**LYS4 Homoaconitase, mitochondrial in Candida albicans**

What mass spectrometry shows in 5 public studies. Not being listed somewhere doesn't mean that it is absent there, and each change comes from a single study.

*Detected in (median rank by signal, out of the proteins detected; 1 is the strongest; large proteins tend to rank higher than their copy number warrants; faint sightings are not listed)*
• cultured cells	no. 1100 of 3600 (3 studies, 650 to 1500)
• bone marrow-derived macrophages (Mus musculus with Candida albicans)	no. 3700 of 9300 (1 study)

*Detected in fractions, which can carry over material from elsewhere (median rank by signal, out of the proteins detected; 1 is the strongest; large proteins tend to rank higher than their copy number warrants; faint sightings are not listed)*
• cultured cells, mitochondria	no. 360 of 2000 (1 study)

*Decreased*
• YNB-NAG vs YNB minimal medium — Candida albicans SC5314 cells — 1.8× (n=4)
• Lee medium vs YNB minimal medium — Candida albicans SC5314 cells — 4.6× (n=4)
• Spider medium vs YNB minimal medium — Candida albicans SC5314 cells — 3.4× (n=4)